Metabolites of fed wild-type mouse cerebral cortex

Cerebral cortex was taken from fed wild-type mice aged 6-9 weeks, which served as littermate controls in a study of neuronal Depdc5 knockout. The tissue was flash frozen and its soluble small molecules were extracted with cold methanol/water. Extracts were measured by hydrophilic-interaction liquid chromatography and high-resolution mass spectrometry, switching between positive and negative ion modes.

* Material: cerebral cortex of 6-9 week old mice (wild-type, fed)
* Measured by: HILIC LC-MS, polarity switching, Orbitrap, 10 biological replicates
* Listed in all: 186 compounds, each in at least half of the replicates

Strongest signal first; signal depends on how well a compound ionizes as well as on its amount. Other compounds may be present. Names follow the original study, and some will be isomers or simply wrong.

{"Rank": 1, "Name": "Creatine", "Found in": "10/10"}
{"Rank": 2, "Name": "Lactic acid", "Found in": "10/10"}
{"Rank": 3, "Name": "N-Acetylaspartic acid", "Found in": "10/10"}
{"Rank": 4, "Name": "Taurine", "Found in": "10/10"}
{"Rank": 5, "Name": "Glutamic acid", "Found in": "10/10"}
{"Rank": 6, "Name": "Malic acid", "Found in": "10/10"}
{"Rank": 7, "Name": "Aspartic acid", "Found in": "10/10"}
{"Rank": 8, "Name": "Glutamine", "Found in": "10/10"}
{"Rank": 9, "Name": "Citric acid or Isocitric acid", "Found in": "10/10"}
{"Rank": 10, "Name": "AMP or dGMP", "Found in": "10/10"}
{"Rank": 11, "Name": "Carnitine", "Found in": "10/10"}
{"Rank": 12, "Name": "Choline", "Found in": "10/10"}
{"Rank": 13, "Name": "Alanine", "Found in": "10/10"}
{"Rank": 14, "Name": "GABA", "Found in": "10/10"}
{"Rank": 15, "Name": "Adenosine", "Found in": "10/10"}
{"Rank": 16, "Name": "Phosphocholine", "Found in": "10/10"}
{"Rank": 17, "Name": "Arginine", "Found in": "10/10"}
{"Rank": 18, "Name": "Histidine", "Found in": "10/10"}
{"Rank": 19, "Name": "Proline", "Found in": "10/10"}
{"Rank": 20, "Name": "Glycerol 2-phosphate or Glycerol 3-phosphate", "Found in": "10/10"}
{"Rank": 21, "Name": "Betaine", "Found in": "10/10"}
{"Rank": 22, "Name": "Acetylcholine", "Found in": "10/10"}
{"Rank": 23, "Name": "Leucine or Isoleucine", "Found in": "10/10"}
{"Rank": 24, "Name": "Nicotinamide", "Found in": "10/10"}
{"Rank": 25, "Name": "Glutathione disulfide", "Found in": "10/10"}
{"Rank": 26, "Name": "Lysine", "Found in": "10/10"}
{"Rank": 27, "Name": "NAD+", "Found in": "10/10"}
{"Rank": 28, "Name": "GMP", "Found in": "10/10"}
{"Rank": 29, "Name": "Succinic acid", "Found in": "10/10"}
{"Rank": 30, "Name": "ADP", "Found in": "10/10"}
{"Rank": 31, "Name": "Arabinono-1,4-lactone", "Found in": "10/10"}
{"Rank": 32, "Name": "Phenylalanine", "Found in": "10/10"}
{"Rank": 33, "Name": "Serine", "Found in": "10/10"}
{"Rank": 34, "Name": "Glutathione", "Found in": "10/10"}
{"Rank": 35, "Name": "Methionine", "Found in": "10/10"}
{"Rank": 36, "Name": "IMP", "Found in": "10/10"}
{"Rank": 37, "Name": "Valine", "Found in": "10/10"}
{"Rank": 38, "Name": "Phosphocreatine", "Found in": "10/10"}
{"Rank": 39, "Name": "Itaconic acid", "Found in": "10/10"}
{"Rank": 40, "Name": "Adenine", "Found in": "10/10"}
{"Rank": 41, "Name": "Creatinine", "Found in": "10/10"}
{"Rank": 42, "Name": "N-Acetylaspartylglutamic acid", "Found in": "10/10"}
{"Rank": 43, "Name": "Dimethylglycine", "Found in": "10/10"}
{"Rank": 44, "Name": "Homoserine or Threonine", "Found in": "10/10"}
{"Rank": 45, "Name": "Uracil", "Found in": "10/10"}
{"Rank": 46, "Name": "Glucose 6-phosphate", "Found in": "10/10"}
{"Rank": 47, "Name": "Dehydroascorbic acid", "Found in": "10/10"}
{"Rank": 48, "Name": "2-Hydroxyglutaric acid", "Found in": "10/10"}
{"Rank": 49, "Name": "Tyrosine", "Found in": "10/10"}
{"Rank": 50, "Name": "Spermidine", "Found in": "10/10"}
{"Rank": 51, "Name": "UMP", "Found in": "10/10"}
{"Rank": 52, "Name": "Glycine", "Found in": "10/10"}
{"Rank": 53, "Name": "Hypoxanthine", "Found in": "10/10"}
{"Rank": 54, "Name": "Inosine", "Found in": "10/10"}
{"Rank": 55, "Name": "Urea", "Found in": "10/10"}
{"Rank": 56, "Name": "Uridine", "Found in": "10/10"}
{"Rank": 57, "Name": "Pantothenic acid", "Found in": "10/10"}
{"Rank": 58, "Name": "Spermine", "Found in": "10/10"}
{"Rank": 59, "Name": "2-Oxoglutaric acid", "Found in": "10/10"}
{"Rank": 60, "Name": "5'-Methylthioadenosine", "Found in": "10/10"}
{"Rank": 61, "Name": "CDP-choline", "Found in": "10/10"}
{"Rank": 62, "Name": "Cytidine", "Found in": "10/10"}
{"Rank": 63, "Name": "S-Adenosylmethionine", "Found in": "10/10"}
{"Rank": 64, "Name": "Pyruvic acid", "Found in": "10/10"}
{"Rank": 65, "Name": "Asparagine", "Found in": "10/10"}
{"Rank": 66, "Name": "3-Hydroxybutyric acid", "Found in": "10/10"}
{"Rank": 67, "Name": "Tryptophan", "Found in": "10/10"}
{"Rank": 68, "Name": "Glyceric acid", "Found in": "10/10"}
{"Rank": 69, "Name": "beta-Alanine", "Found in": "10/10"}
{"Rank": 70, "Name": "CMP", "Found in": "10/10"}
{"Rank": 71, "Name": "UDP-N-acetylgalactosamine or UDP-N-acetylglucosamine", "Found in": "10/10"}
{"Rank": 72, "Name": "2-Phosphoglyceric acid or 3-Phosphoglyceric acid", "Found in": "10/10"}
{"Rank": 73, "Name": "UDP-glucose", "Found in": "10/10"}
{"Rank": 74, "Name": "Pentose phosphate", "Found in": "10/10"}
{"Rank": 75, "Name": "N1-Acetylspermidine or N8-Acetylspermidine", "Found in": "10/10"}
{"Rank": 76, "Name": "Fumaric acid", "Found in": "10/10"}
{"Rank": 77, "Name": "Citrulline", "Found in": "10/10"}
{"Rank": 78, "Name": "Xanthine", "Found in": "10/10"}
{"Rank": 79, "Name": "Galactonic acid", "Found in": "10/10"}
{"Rank": 80, "Name": "Guanosine", "Found in": "10/10"}
{"Rank": 81, "Name": "1-Methylnicotinamide", "Found in": "10/10"}
{"Rank": 82, "Name": "Fructose 6-phosphate or Glucose 1-phosphate", "Found in": "10/10"}
{"Rank": 83, "Name": "GDP", "Found in": "10/10"}
{"Rank": 84, "Name": "Mesaconic acid", "Found in": "10/10"}
{"Rank": 85, "Name": "ATP or dGTP", "Found in": "10/10"}
{"Rank": 86, "Name": "Allantoin", "Found in": "10/10"}
{"Rank": 87, "Name": "Glyceraldehyde 3-phosphate or Dihydroxyacetone phosphate", "Found in": "10/10"}
{"Rank": 88, "Name": "Fructose 1,6-bisphosphate or Fructose 2,6-bisphosphate", "Found in": "10/10"}
{"Rank": 89, "Name": "Fructose or Mannose", "Found in": "10/10"}
{"Rank": 90, "Name": "Adenylosuccinic acid", "Found in": "10/10"}
{"Rank": 91, "Name": "Methylmalonic acid", "Found in": "9/10"}
{"Rank": 92, "Name": "4-Hydroxyproline", "Found in": "10/10"}
{"Rank": 93, "Name": "Putrescine", "Found in": "10/10"}
{"Rank": 94, "Name": "Citraconic acid", "Found in": "10/10"}
{"Rank": 95, "Name": "2-Hydroxybutyric acid", "Found in": "10/10"}
{"Rank": 96, "Name": "UDP", "Found in": "10/10"}
{"Rank": 97, "Name": "Thiamine", "Found in": "10/10"}
{"Rank": 98, "Name": "N-Acetylalanine", "Found in": "10/10"}
{"Rank": 99, "Name": "2-Oxobutanoic acid", "Found in": "10/10"}
{"Rank": 100, "Name": "4-Hydroxybutyric acid", "Found in": "10/10"}
{"Rank": 101, "Name": "3-Hydroxyphenylacetic acid or Vanillin", "Found in": "10/10"}
{"Rank": 102, "Name": "Serotonin", "Found in": "10/10"}
{"Rank": 103, "Name": "Cystathionine", "Found in": "10/10"}
{"Rank": 104, "Name": "Pseudouridine", "Found in": "10/10"}
{"Rank": 105, "Name": "Ornithine", "Found in": "10/10"}
{"Rank": 106, "Name": "Hydroxyphenyllactic acid", "Found in": "10/10"}
{"Rank": 107, "Name": "2-Ketovaleric acid", "Found in": "8/10"}
{"Rank": 108, "Name": "N-Acetyldopamine", "Found in": "10/10"}
{"Rank": 109, "Name": "Sedoheptulose 7-phosphate", "Found in": "10/10"}
{"Rank": 110, "Name": "2-Aminobutyric acid", "Found in": "10/10"}
{"Rank": 111, "Name": "Phosphoenolpyruvic acid", "Found in": "10/10"}
{"Rank": 112, "Name": "Guanine", "Found in": "10/10"}
{"Rank": 113, "Name": "Uric acid", "Found in": "10/10"}
{"Rank": 114, "Name": "Histamine", "Found in": "10/10"}
{"Rank": 115, "Name": "NG-Monomethyl-L-arginine", "Found in": "10/10"}
{"Rank": 116, "Name": "Argininosuccinic acid", "Found in": "10/10"}
{"Rank": 117, "Name": "Guanidoacetic acid", "Found in": "10/10"}
{"Rank": 118, "Name": "Guanidine", "Found in": "10/10"}
{"Rank": 119, "Name": "Gulonolactone", "Found in": "7/10"}
{"Rank": 120, "Name": "Thymine", "Found in": "10/10"}
{"Rank": 121, "Name": "3-Aminoisobutanoic acid", "Found in": "10/10"}
{"Rank": 122, "Name": "Aconitic acid", "Found in": "10/10"}
{"Rank": 123, "Name": "2-Ketoisovaleric acid", "Found in": "9/10"}
{"Rank": 124, "Name": "N-Acetyl-beta-alanine", "Found in": "10/10"}
{"Rank": 125, "Name": "Nicotinamide riboside", "Found in": "10/10"}
{"Rank": 126, "Name": "Picolinic acid", "Found in": "10/10"}
{"Rank": 127, "Name": "Acetoacetic acid", "Found in": "5/10"}
{"Rank": 128, "Name": "NADP+", "Found in": "10/10"}
{"Rank": 129, "Name": "Thymidine", "Found in": "10/10"}
{"Rank": 130, "Name": "Deoxyuridine", "Found in": "10/10"}
{"Rank": 131, "Name": "Cytosine", "Found in": "10/10"}
{"Rank": 132, "Name": "Fructose 1-phosphate", "Found in": "10/10"}
{"Rank": 133, "Name": "6-Phosphogluconic acid", "Found in": "10/10"}
{"Rank": 134, "Name": "N-Acetylhexosamine", "Found in": "10/10"}
{"Rank": 135, "Name": "Dopamine quinone", "Found in": "10/10"}
{"Rank": 136, "Name": "N-Acetylglutamic acid", "Found in": "10/10"}
{"Rank": 137, "Name": "CDP", "Found in": "10/10"}
{"Rank": 138, "Name": "Galactosamine 6-phosphate or Glucosamine 6-phosphate", "Found in": "10/10"}
{"Rank": 139, "Name": "2-Aminoisobutyric acid", "Found in": "10/10"}
{"Rank": 140, "Name": "DOPAL", "Found in": "10/10"}
{"Rank": 141, "Name": "5-Methylcytosine", "Found in": "10/10"}
{"Rank": 142, "Name": "Orotic acid", "Found in": "10/10"}
{"Rank": 143, "Name": "N,N-Dimethylaniline", "Found in": "9/10"}
{"Rank": 144, "Name": "S-Adenosylhomocysteine", "Found in": "10/10"}
{"Rank": 145, "Name": "NMN", "Found in": "10/10"}
{"Rank": 146, "Name": "Phenethylamine", "Found in": "9/10"}
{"Rank": 147, "Name": "GDP-fucose", "Found in": "10/10"}
{"Rank": 148, "Name": "Imidazoleacetic acid", "Found in": "10/10"}
{"Rank": 149, "Name": "5-Aminolevulinic acid", "Found in": "10/10"}
{"Rank": 150, "Name": "dAMP", "Found in": "9/10"}
{"Rank": 151, "Name": "3-Methylguanine or 7-Methylguanine", "Found in": "10/10"}
{"Rank": 152, "Name": "2-(Formamido)-N1-(5-phosphoribosyl)acetamidine", "Found in": "10/10"}
{"Rank": 153, "Name": "GTP", "Found in": "10/10"}
{"Rank": 154, "Name": "Dopamine or Octopamine", "Found in": "10/10"}
{"Rank": 155, "Name": "2,3-Bisphosphoglyceric acid", "Found in": "9/10"}
{"Rank": 156, "Name": "Kynurenine", "Found in": "10/10"}
{"Rank": 157, "Name": "4-Hydroxyphenylacetic acid", "Found in": "8/10"}
{"Rank": 158, "Name": "Octopamine", "Found in": "6/10"}
{"Rank": 159, "Name": "Galactosamine or Glucosamine", "Found in": "9/10"}
{"Rank": 160, "Name": "NADH", "Found in": "6/10"}
{"Rank": 161, "Name": "NADPH", "Found in": "9/10"}
{"Rank": 162, "Name": "Nicotinic acid", "Found in": "10/10"}
{"Rank": 163, "Name": "Phosphoserine", "Found in": "10/10"}
{"Rank": 164, "Name": "Norepinephrine", "Found in": "10/10"}
{"Rank": 165, "Name": "Isonicotinic acid", "Found in": "10/10"}
{"Rank": 166, "Name": "Galactosamine 1-phosphate or Glucosamine 1-phosphate", "Found in": "10/10"}
{"Rank": 167, "Name": "N-Carbamoylaspartic acid", "Found in": "10/10"}
{"Rank": 168, "Name": "Epinephrine", "Found in": "10/10"}
{"Rank": 169, "Name": "Anandamide", "Found in": "8/10"}
{"Rank": 170, "Name": "Cysteine", "Found in": "9/10"}
{"Rank": 171, "Name": "3-Methoxytyramine", "Found in": "10/10"}
{"Rank": 172, "Name": "Gluconic acid", "Found in": "5/10"}
{"Rank": 173, "Name": "Carbamoyl phosphate", "Found in": "6/10"}
{"Rank": 174, "Name": "Tyramine", "Found in": "10/10"}
{"Rank": 175, "Name": "Phenylephrine or Synephrine", "Found in": "9/10"}
{"Rank": 176, "Name": "AICAR", "Found in": "9/10"}
{"Rank": 177, "Name": "DOPAC", "Found in": "9/10"}
{"Rank": 178, "Name": "Homocysteine", "Found in": "7/10"}
{"Rank": 179, "Name": "UTP", "Found in": "6/10"}
{"Rank": 180, "Name": "dCMP", "Found in": "10/10"}
{"Rank": 181, "Name": "Pyridoxine", "Found in": "8/10"}
{"Rank": 182, "Name": "6-Phosphogluconolactone", "Found in": "5/10"}
{"Rank": 183, "Name": "Homovanillic acid", "Found in": "6/10"}
{"Rank": 184, "Name": "XMP", "Found in": "7/10"}
{"Rank": 185, "Name": "CTP", "Found in": "5/10"}
{"Rank": 186, "Name": "5-Methyltetrahydrofolic acid", "Found in": "5/10"}

Creatine, lactate, N-acetylaspartate, taurine and glutamate lead the list, which is typical of brain tissue; N-acetylaspartate is made mainly by neurons. Peak areas depend on how well each compound ionizes, so the ranking only roughly reflects true concentrations. Lactate can rise in the minutes after death, so its level partly depends on how quickly the tissue was frozen.